# Os09g0446200 (Gamma-tubulin complex component), Oryza sativa

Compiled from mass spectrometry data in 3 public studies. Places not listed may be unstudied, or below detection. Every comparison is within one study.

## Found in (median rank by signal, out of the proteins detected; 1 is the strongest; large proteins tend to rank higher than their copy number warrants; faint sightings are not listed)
- seed — #3300 of 6000 (1 study)
- leaf — #4800 of 7700 (2 studies, 4700 to 4800)

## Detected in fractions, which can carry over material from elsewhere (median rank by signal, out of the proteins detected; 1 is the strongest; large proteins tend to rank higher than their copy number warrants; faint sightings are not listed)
- leaf sheath, plasma membrane — #310 of 1900 (1 study)